== Endophilin-B2 (SH3GLB2), Gallus gallus ==

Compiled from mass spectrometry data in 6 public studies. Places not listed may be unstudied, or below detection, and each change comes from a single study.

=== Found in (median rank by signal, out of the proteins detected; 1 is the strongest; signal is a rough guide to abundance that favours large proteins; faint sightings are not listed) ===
embryonic fibroblasts  #1000 of 2300 (1 study)
brain  #1800 of 6300 (1 study)
midbrain  #2500 of 5800 (1 study)
DT40 cells  #3300 of 6100 (1 study)

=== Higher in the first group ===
chondrogenic micromass cultures from chicken embryonic limb bud chondroprogenitor cells; day 15 vs day 1 of chondrogenic culture: 1.5x (n=3)

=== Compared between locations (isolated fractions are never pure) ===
Gallus gallus embryo cells; migrasomes (trypsin) vs cell body: 1.5x lower (n=2)